## Chaetomium thermophilum CTHT_0034110 (DNA replication licensing factor MCM3) [G0S643]

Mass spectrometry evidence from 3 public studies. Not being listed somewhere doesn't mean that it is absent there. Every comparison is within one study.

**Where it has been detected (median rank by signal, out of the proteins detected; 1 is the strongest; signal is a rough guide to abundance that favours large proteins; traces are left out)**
- cultured cells: rank 1300 of 5000 (1 study)
- mycelium: rank 2100 of 3700 (1 study)

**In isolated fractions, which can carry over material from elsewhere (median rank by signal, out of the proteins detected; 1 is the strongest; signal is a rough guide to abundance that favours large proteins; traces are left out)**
- cultured cells, high-molecular-weight SEC fractions: rank 430 of 3000 (1 study)